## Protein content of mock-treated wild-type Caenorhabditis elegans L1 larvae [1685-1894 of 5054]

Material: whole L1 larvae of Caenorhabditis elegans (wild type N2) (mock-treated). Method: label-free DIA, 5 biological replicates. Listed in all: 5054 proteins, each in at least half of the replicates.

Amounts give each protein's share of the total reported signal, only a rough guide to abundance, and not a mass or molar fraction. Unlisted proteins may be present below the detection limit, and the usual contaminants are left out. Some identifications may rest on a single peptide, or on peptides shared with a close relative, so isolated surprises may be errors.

| Rank | Gene | Protein id | Protein name | Share (ppm) |
| --- | --- | --- | --- | --- |
| 1685 | CELE_Y37H2A.1 | F3Y5R9 | Deoxyribonuclease TATDN2 | 79 |
| 1686 | dcp-66 | G5ED89 | Transcription factor dcp-66 | 79 |
| 1687 | tep-1 | O46015 | TEP (ThiolEster containing Protein) | 79 |
| 1688 | C50F2.4 | P91177 | DUF281 domain-containing protein | 78 |
| 1689 | mrpl-37 | O18199 | Mitochondrial Ribosomal Protein, Large | 78 |
| 1690 | CELE_F01F1.2 | Q19093 | COX assembly mitochondrial protein | 78 |
| 1691 | perm-3 | Q9N4N3 | ER membrane protein complex subunit 4 | 78 |
| 1692 | cyp-37a1 | Q9XVA6 | CYtochrome P450 family | 78 |
| 1693 | CELE_E04F6.8 | Q19063 | Cuticle protein | 78 |
| 1694 | CELE_H43I07.3 | Q8WSL9 | dolichyl-phosphate beta-glucosyltransferase | 78 |
| 1695 | CELE_VM106R.1 | A0PD34 | BTB domain-containing protein | 78 |
| 1696 | CELE_F14B8.5 | Q3HKC5 | Protein kinase domain-containing protein | 78 |
| 1697 | utp-20 | Q19545 | UTP small subunit (SSU) processome component homolog | 78 |
| 1698 | CELE_Y37D8A.16 | Q9XWV6 | MARVEL domain-containing protein | 78 |
| 1699 | CELE_M04B2.4 | Q21504 | FAD-dependent oxidoreductase domain-containing protein 1 | 78 |
| 1700 | C50F4.16 | Q95ZW9 | Uridine diphosphate glucose pyrophosphatase NUDT14 | 78 |
| 1701 | csn-6 | Q95PZ0 | COP9 signalosome complex subunit 6 | 77 |
| 1702 | cku-70 | Q9U2D2 | Caenorhabditis KU | 77 |
| 1703 | gck-1 | H2L099 | Germinal center kinase 1 | 77 |
| 1704 | sqst-2 | Q9N3Z0 | SeQueSTosome related | 77 |
| 1705 | Y92H12BL.1 | Q8MXQ7 | Threonylcarbamoyladenosine tRNA methylthiotransferase | 77 |
| 1706 | CELE_Y61A9LA.10 | Q9N306 | Bms1-type G domain-containing protein | 77 |
| 1707 | prp-3 | Q21486 | Yeast PRP (Splicing factor) related | 77 |
| 1708 | ergo-1 | O61931 | Piwi-like protein ergo-1 | 77 |
| 1709 | C05C8.1 | O16314 | ATP synthase subunit s, mitochondrial | 77 |
| 1710 | egl-8 | G5EBH0 | 1-phosphatidylinositol 4,5-bisphosphate phosphodiesterase beta egl-8 | 77 |
| 1711 | gly-7 | O61397 | Probable N-acetylgalactosaminyltransferase 7 | 77 |
| 1712 | mrpl-53 | Q7YX52 | Mitochondrial Ribosomal Protein, Large | 77 |
| 1713 | CELE_Y106G6H.1 | Q9U301 | Saposin B-type domain-containing protein | 77 |
| 1714 | C09F9.2 | O62055 | EGF-like domain-containing protein | 76 |
| 1715 | unc-101 | P35602 | AP-1 complex subunit mu-1-I | 76 |
| 1716 | CELE_W04B5.3 | H2KZL0 | Galectin | 76 |
| 1717 | CELE_H06H21.8 | Q7YXH1 | CHK kinase-like domain-containing protein | 76 |
| 1718 | mcm-2 | Q9XXI9 | DNA helicase | 76 |
| 1719 | CELE_F46F11.10 | Q9BI62 | RNA (guanine-9-)-methyltransferase domain-containing protein 1 | 76 |
| 1720 | ubc-6 | B1Q233 | UBiquitin Conjugating enzyme | 76 |
| 1721 | K02C4.3 | Q09931 | Probable ubiquitin carboxyl-terminal hydrolase K02C4.3 | 76 |
| 1722 | zhit-3 | Q23644 | Zinc finger, HIT-type | 76 |
| 1723 | B0035.3 | Q17432 | Macro domain-containing protein | 76 |
| 1724 | vab-19 | G5EDN8 | ANK_REP_REGION domain-containing protein | 76 |
| 1725 | rnp-6 | Q9N3S4 | Poly(U)-binding-splicing factor rnp-6 | 76 |
| 1726 | algn-2 | Q19265 | Asparagine Linked Glycosylation (ALG) homolog, Nematode | 76 |
| 1727 | exos-4.2 | Q9N4P9 | EXOSome (Multiexonuclease complex) component | 76 |
| 1728 | ula-1 | Q18217 | NEDD8-activating enzyme E1 regulatory subunit | 76 |
| 1729 | sly-1 | A7LPF3 | SLY1 homolog | 76 |
| 1730 | exos-1 | Q9XXD2 | Exosome complex component CSL4 homolog | 76 |
| 1731 | CELE_F27C1.2 | P91284 | Copper transport protein | 75 |
| 1732 | CELE_Y44E3A.4 | Q6A573 | SH3 domain-containing protein | 75 |
| 1733 | xpo-3 | Q9GYQ7 | EXPOrtin (Nuclear export receptor) | 75 |
| 1734 | CELE_Y55B1AR.2 | Q7YZG7 | Flocculation protein FLO11 | 75 |
| 1735 | CELE_Y41C4A.9 | Q9U2I4 | Digestive organ expansion factor homolog | 75 |
| 1736 | cir-1 | G5EBE3 | CIR (Transcription factor CBF1 Interacting coRepressor) homolog | 75 |
| 1737 | CELE_Y45F10B.13 | G5EDA8 | Chitin-binding type-2 domain-containing protein | 75 |
| 1738 | srp-7 | A9Z1L1 | Serpin domain-containing protein | 75 |
| 1739 | frm-5.1 | H8W3Y2 | FERM domain (Protein4.1-ezrin-radixin-moesin) family | 75 |
| 1740 | prg-1 | P90786 | Piwi-like protein | 75 |
| 1741 | CELE_Y47A7.2 | Q9BKR3 | Venom polypeptide | 75 |
| 1742 | CELE_F53C3.13 | H2KZD2 | Phosphatidic acid phosphatase type 2/haloperoxidase domain-containing protein | 75 |
| 1743 | CELE_ZC443.1 | Q23320 | NADP-dependent oxidoreductase domain-containing protein | 75 |
| 1744 | xrn-1 | Q9BHK7 | 5'-3' exoribonuclease 1 | 75 |
| 1745 | C11D2.4 | O45069 | Queuosine 5'-phosphate N-glycosylase/hydrolase | 75 |
| 1746 | BE0003N10.1 | Q965N3 | polyribonucleotide nucleotidyltransferase | 75 |
| 1747 | ehbp-1 | G5ECW3 | EH (Eps-15-homology) domain Binding Protein family | 75 |
| 1748 | C17G10.1 | Q09973 | uS12 prolyl 3-hydroxylase | 75 |
| 1749 | CELE_R03H10.1 | Q9GYL7 | F-box associated domain-containing protein | 75 |
| 1750 | CELE_R13A5.10 | Q95Y87 | CMP/dCMP-type deaminase domain-containing protein | 74 |
| 1751 | CELE_T18D3.1 | Q22540 | WD repeat-containing protein 89 | 74 |
| 1752 | CELE_T13C2.6 | H2KZX4 | EGF-like domain-containing protein | 74 |
| 1753 | CELE_F49C12.9 | P90879 | UBA domain-containing protein | 74 |
| 1754 | CELE_M05D6.2 | G5ECL1 | T-complex protein 11-like protein 1 | 74 |
| 1755 | swd-2.2 | Q18403 | Set1 WD40 repeat protein homolog | 74 |
| 1756 | tba-9 | Q20221 | Tubulin alpha chain | 74 |
| 1757 | tag-280 | Q9U3J2 | Transmembrane protein | 74 |
| 1758 | hcp-1 | O76447 | HoloCentric chromosome binding Protein | 74 |
| 1759 | nuo-3 | A5Z2X2 | NADH Ubiquinone Oxidoreductase | 74 |
| 1760 | B0001.4 | Q17413 | Probable uridine-cytidine kinase | 74 |
| 1761 | CELE_F25E2.3 | Q19781 | Acyl-CoA thioesterase II | 74 |
| 1762 | vps-26 | O01258 | Vacuolar protein sorting-associated protein 26 | 74 |
| 1763 | ptr-21 | Q9N2Z6 | PaTched Related family | 73 |
| 1764 | dnj-9 | P91243 | DNaJ domain (Prokaryotic heat shock protein) | 73 |
| 1765 | CELE_M01B12.4 | H2KZB7 | Ensconsin | 73 |
| 1766 | bet-2 | Q20947 | BET (Two bromodomains) family protein | 73 |
| 1767 | CELE_Y38H6C.20 | Q9XX42 | Protein kinase domain-containing protein | 73 |
| 1768 | CELE_Y73C8B.3 | Q9N4E2 | AB hydrolase-1 domain-containing protein | 73 |
| 1769 | CELE_F56B3.4 | H2L086 | RNA polymerase II-associated protein 1 N-terminal domain-containing protein | 73 |
| 1770 | CELE_Y54E10BR.4 | Q9N3D3 | RNA-binding protein NOB1 | 73 |
| 1771 | magu-3 | P91182 | MAGUK family | 73 |
| 1772 | CELE_M106.3 | Q0G839 | Prostaglandin reductase 2 | 73 |
| 1773 | CELE_ZK546.2 | Q23526 | Disease resistance R13L4/SHOC-2-like LRR domain-containing protein | 73 |
| 1774 | CELE_Y45G5AL.1 | H2L0K4 | Late endosomal/lysosomal adaptor and MAPK and MTOR activator 1 | 73 |
| 1775 | CELE_K07C11.4 | Q21266 | Carboxylic ester hydrolase | 73 |
| 1776 | amph-1 | Q21004 | AMPHiphysin homolog | 73 |
| 1777 | acl-2 | Q22267 | Putative 1-acyl-sn-glycerol-3-phosphate acyltransferase acl-2 | 73 |
| 1778 | acdh-13 | H2KYN3 | Acyl CoA DeHydrogenase | 73 |
| 1779 | CELE_ZK228.3 | O46009 | YitH/HolE acetyltransferase (GNAT) domain-containing protein | 73 |
| 1780 | CELE_Y62F5A.9 | Q8T3A5 | Uncharacterized protein | 73 |
| 1781 | CELE_F01D5.1 | Q9XVB1 | ShKT domain-containing protein | 73 |
| 1782 | golg-4 | G5EEK2 | GOLGi associated coiled-coil protein homolog | 73 |
| 1783 | CELE_F41B4.1 | Q966J6 | ZM domain-containing protein | 73 |
| 1784 | yif-1 | Q2PJ77 | YIP1-Interacting Factor homolog | 73 |
| 1785 | CELE_Y104H12D.3 | Q966E7 | sphinganine-1-phosphate aldolase | 73 |
| 1786 | mrpl-40 | Q9TZ90 | Mitochondrial Ribosomal Protein, Large | 73 |
| 1787 | suf-1 | Q19866 | SUppressor-of-Forked (Drosophila) homolog | 72 |
| 1788 | eif-2bepsilon | Q18994 | Eukaryotic Initiation Factor | 72 |
| 1789 | wapl-1 | H2L0H5 | Wings apart-like protein homolog 1 | 72 |
| 1790 | drr-1 | O02268 | Dietary Restriction Response (WT but not eat-2 lifespan increased) | 72 |
| 1791 | dhs-30 | Q65ZI3 | DeHydrogenases, Short chain | 72 |
| 1792 | pes-4 | Q95Y67 | Patterned Expression Site | 72 |
| 1793 | CELE_T16G1.5 | Q9U368 | CHK kinase-like domain-containing protein | 72 |
| 1794 | edc-3 | Q21740 | Yeast Enhancer of DeCapping homolog | 72 |
| 1795 | CELE_Y39A3CL.1 | Q9N412 | Minor tail protein | 72 |
| 1796 | dhs-14 | Q9N5G3 | DeHydrogenases, Short chain | 72 |
| 1797 | C44B7.2 | Q95QR5 | RRM domain-containing protein | 72 |
| 1798 | CELE_ZC21.3 | G4RUC0 | Prion-like-(Q/N-rich)-domain-bearing protein | 72 |
| 1799 | ras-1 | G5EBK8 | GTP binding protein | 72 |
| 1800 | unc-23 | O61980 | BAG domain-containing protein | 72 |
| 1801 | CELE_K07F5.14 | Q21298 | NUC153 domain-containing protein | 72 |
| 1802 | CELE_F11C1.5 | Q19346 | VWFA domain-containing protein | 72 |
| 1803 | acox-1.2/acox-1.1 | O62137 | Acyl-coenzyme A oxidase acox-1.2 | 72 |
| 1804 | C01F1.1 | Q17558 | Transcription initiation factor IIF subunit alpha | 72 |
| 1805 | dsbn-1 | Q9XWQ1 | Dysbindin protein homolog | 71 |
| 1806 | CELE_T07A9.10 | O44412 | Syntaxin-binding protein 1 | 71 |
| 1807 | tin-9.2 | Q9Y0V2 | Mitochondrial import inner membrane translocase subunit Tim10B | 71 |
| 1808 | scav-3 | Q9XTT3 | SCAVenger receptor (CD36 family) related | 71 |
| 1809 | CELE_Y54G2A.45 | Q4R165 | Fungal lipase-type domain-containing protein | 71 |
| 1810 | hsb-1 | Q9U3B7 | Heat Shock factor Binding protein | 71 |
| 1811 | golg-2 | Q19989 | GOLGi associated coiled-coil protein homolog | 71 |
| 1812 | mrpl-14 | Q20430 | Mitochondrial Ribosomal Protein, Large | 71 |
| 1813 | CELE_T19D12.1 | Q22579 | VWFA domain-containing protein | 71 |
| 1814 | sqrd-1 | C6KRP5 | Sulfide Quinone oxidoReDuctase | 71 |
| 1815 | CELE_Y34B4A.9 | Q95Y28 | DUF19 domain-containing protein | 71 |
| 1816 | 3E324 | G5EEZ4 | WD repeat-containing protein 55 | 71 |
| 1817 | cox-17 | Q9TZ68 | Cytochrome OXidase assembly protein | 71 |
| 1818 | gpa-17 | Q9N4F4 | G Protein, Alpha subunit | 71 |
| 1819 | CELE_ZK899.2 | Q23660 | Acyltransferase 3 domain-containing protein | 71 |
| 1820 | mct-4 | H2L0E5 | MonoCarboxylate Transporter family | 71 |
| 1821 | cyp-29a2 | G5EC97 | CYtochrome P450 family | 71 |
| 1822 | CELE_F28B3.10 | Q95R11 | Chloride channel protein CLC-d | 71 |
| 1823 | CELE_K10C3.5 | O17944 | Elongation factor-like 1 | 70 |
| 1824 | C52E12.1 | Q18782 | RING-type E3 ubiquitin transferase | 70 |
| 1825 | cogc-1 | G5EE66 | Conserved oligomeric Golgi complex subunit 1 | 70 |
| 1826 | aakb-2 | Q9NAH7 | AMP-Activated Kinase Beta subunit | 70 |
| 1827 | add-2 | Q20952 | Adducin-related protein 2 | 70 |
| 1828 | cpn-4 | O44727 | Calponin-homology (CH) domain-containing protein | 70 |
| 1829 | CELE_T05H10.1 | Q22240 | Ubiquitin carboxyl-terminal hydrolase | 70 |
| 1830 | ncl-1 | P34611 | B-box type zinc finger protein ncl-1 | 70 |
| 1831 | srp-6 | G5EFH4 | Serine or cysteine protease inhibitor | 70 |
| 1832 | CELE_Y48G1A.4 | Q9N3Q9 | Nucleolar protein 14 | 70 |
| 1833 | C16C2.4 | O17591 | BSD domain-containing protein | 70 |
| 1834 | CELE_ZK1098.11 | G5EE42 | Protein NATD1 | 70 |
| 1835 | phat-4 | O16424 | PHAryngeal gland Toxin-related | 70 |
| 1836 | CELE_M04C3.1 | G5EDD0 | SNF2 N-terminal domain-containing protein | 70 |
| 1837 | gst-16 | Q93698 | Glutathione S-Transferase | 70 |
| 1838 | vps-60 | O16458 | Related to yeast Vacuolar Protein Sorting factor | 70 |
| 1839 | sco-1 | Q17557 | SCO (Yeast Suppressor of Cytochrome Oxidase deficiency) homolog | 70 |
| 1840 | B0303.7 | A9Z1J8 | Uncharacterized protein | 70 |
| 1841 | ash-2 | G5EFZ3 | Set1/Ash2 histone methyltransferase complex subunit ash-2 | 70 |
| 1842 | map-1 | Q965Y1 | Methionine aminopeptidase | 70 |
| 1843 | CELE_F41G3.6 | Q20287 | DUF2013 domain-containing protein | 70 |
| 1844 | CELE_F52E4.5 | Q20675 | Fucose-specific lectin | 70 |
| 1845 | clec-84 | Q8WTL2 | C-type LECtin | 69 |
| 1846 | ppfr-2 | P91198 | Protein Phosphatase Four Regulatory subunit | 69 |
| 1847 | CELE_F31D4.2 | O45417 | Sugar phosphate phosphatase | 69 |
| 1848 | sir-2.1 | Q21921 | NAD-dependent protein deacetylase sir-2.1 | 69 |
| 1849 | wdfy-2 | Q18964 | WD repeat and FYVE domain-containing protein 2 | 69 |
| 1850 | CELE_ZC374.2 | Q23266 | Fibronectin type-III domain-containing protein | 69 |
| 1851 | CELE_F48C1.6 | O01572 | OCIA domain-containing protein | 69 |
| 1852 | nhr-1 | Q21878 | Nuclear hormone receptor family member nhr-1 | 69 |
| 1853 | sop-2 | Q965H3 | Polycomb protein sop-2 | 69 |
| 1854 | CELE_R13D11.4 | F0IWS9 | aralkylamine N-acetyltransferase | 69 |
| 1855 | tag-96 | O01969 | Galactokinase | 69 |
| 1856 | rha-1 | Q22307 | ATP-dependent RNA helicase A | 69 |
| 1857 | cox-11 | Q95QD5 | Cytochrome OXidase assembly protein | 69 |
| 1858 | mpst-3 | H9G340 | MercaptoPyruvate SulfurTransferase homolog | 69 |
| 1859 | smgl-1 | P90841 | Neuroblastoma-amplified sequence | 69 |
| 1860 | CELE_R53.5 | Q22020 | Peroxiredoxin-like 2A | 69 |
| 1861 | swan-2 | Q93759 | Seven WD repeats, AN11 family | 68 |
| 1862 | CELE_Y15E3A.4 | Q9U2R3 | Major facilitator superfamily (MFS) profile domain-containing protein | 68 |
| 1863 | npp-2 | Q22078 | Nuclear Pore complex Protein | 68 |
| 1864 | CELE_Y73E7A.2 | Q9GUM5 | Protein BFR2 | 68 |
| 1865 | gpx-5 | Q93204 | Glutathione peroxidase | 68 |
| 1866 | mdf-1 | G5EFM0 | MAD (Yeast Mitosis arrest DeFicient) related | 68 |
| 1867 | gana-1 | Q21801 | GAlactosidase/N-Acetylgalactosaminidase | 68 |
| 1868 | dnc-4 | Q18194 | DyNactin Complex component | 68 |
| 1869 | mrp-4 | G5EFP3 | Multidrug resistance-associated protein 1 | 68 |
| 1870 | CELE_K05C4.5 | Q9XUU8 | WD_REPEATS_REGION domain-containing protein | 68 |
| 1871 | CELE_H35B03.1 | Q9TYZ4 | START domain-containing protein | 68 |
| 1872 | CELE_H35B03.2 | V6CJB4 | Ribonuclease P protein subunit p30 | 68 |
| 1873 | lect-2 | Q21241 | Leukocyte cell-derived chemotaxin-2 homolog | 68 |
| 1874 | sel-1 | G5EFG0 | S5 DRBM domain-containing protein | 68 |
| 1875 | ugt-62 | Q21603 | UDP-glucuronosyltransferase | 68 |
| 1876 | pnc-1 | A7WK39 | Pyrazinamidase and NiCotinamidase | 68 |
| 1877 | C27B7.2 | Q18242 | Phospholipid scramblase | 68 |
| 1878 | ubc-14 | Q9U1Q1 | UBiquitin Conjugating enzyme | 68 |
| 1879 | lmd-3 | H2L003 | LysM Domain (Peptidoglycan binding) protein | 68 |
| 1880 | C29F3.7 | O17616 | CUB-like domain-containing protein | 68 |
| 1881 | CELE_M01E11.2 | P91401 | Beta-catenin-like protein 1 N-terminal domain-containing protein | 68 |
| 1882 | CELE_T20F5.6 | P91482 | RING-type domain-containing protein | 67 |
| 1883 | fbl-1 | O77469 | Fibulin-1 | 67 |
| 1884 | syx-7 | O62236 | t-SNARE coiled-coil homology domain-containing protein | 67 |
| 1885 | CELE_Y50D7A.10 | Q8IAA5 | ADF-H domain-containing protein | 67 |
| 1886 | cst-1 | Q9NB31 | Serine/threonine-protein kinase cst-1 | 67 |
| 1887 | ttr-32 | Q95Y92 | TransThyretin-Related family domain | 67 |
| 1888 | C06H2.2 | Q17764 | Phosphatidylcholine transfer protein | 67 |
| 1889 | CELE_Y71H2AM.20 | Q9BL35 | Serine/threonine-protein phosphatase 2A activator | 67 |
| 1890 | chil-10 | Q18607 | CHItinase-Like | 67 |
| 1891 | mrps-11 | Q23155 | Mitochondrial Ribosomal Protein, Small | 67 |
| 1892 | plx-1 | Q3V5K0 | Sema domain-containing protein | 67 |
| 1893 | CELE_H27A22.1 | G5EBT9 | Glutaminyl-peptide cyclotransferase | 67 |
| 1894 | luc-7L | Q09217 | LUC7-related splicing factor homolog | 67 |